# Tc00.1047053510877.120 (NADPH-dependent FMN/FAD containing oxidoreductase, putative), Trypanosoma cruzi

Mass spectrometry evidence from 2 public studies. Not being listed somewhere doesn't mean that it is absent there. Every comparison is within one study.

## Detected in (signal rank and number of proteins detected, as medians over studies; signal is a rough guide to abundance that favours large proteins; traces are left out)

epimastigotes; rank 1200 of 7500 (1 study)
cultured cells; rank 1100 of 3200 (1 study)
cultured cells (Trypanosoma cruzi with Rattus norvegicus); rank 1500 of 3100 (1 study)
trypomastigotes; rank 1900 of 3400 (1 study)
amastigotes; rank 2300 of 4700 (1 study)

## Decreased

Trypanosoma cruzi CL Brener parasites | amastigote vs epimastigote stage | 2.7x (n=8)
Trypanosoma cruzi Sylvio X10 metacyclic trypomastigotes purified from culture vs Trypanosoma cruzi Sylvio X10 epimastigotes from axenic culture | metacyclic trypomastigotes vs epimastigotes | 1.8x (n=4)
Trypanosoma cruzi Sylvio X10 amastigotes purified from infected H9-C2 cardiomyocyte cultures vs Trypanosoma cruzi Sylvio X10 epimastigotes from axenic culture | amastigotes vs epimastigotes | 1.7x (n=4)
Trypanosoma cruzi Sylvio X10 cell culture-derived trypomastigotes from infected H9-C2 cardiomyocyte cultures vs Trypanosoma cruzi Sylvio X10 epimastigotes from axenic culture | cell-derived trypomastigotes vs epimastigotes | 1.5x (n=4)